## Tc00.1047053511285.30 – Uncharacterized protein, Trypanosoma cruzi [Q4DHA3]

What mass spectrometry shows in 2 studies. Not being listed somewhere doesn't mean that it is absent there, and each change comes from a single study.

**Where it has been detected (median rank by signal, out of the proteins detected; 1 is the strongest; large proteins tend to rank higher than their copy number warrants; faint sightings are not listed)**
epimastigotes; #1200 of 7500 (1 study)
trypomastigotes; #1400 of 3400 (1 study)
cultured cells; #1100 of 1900 (1 study)
cultured cells; #1300 of 1900 (1 study)
amastigotes; #3100 of 4700 (1 study)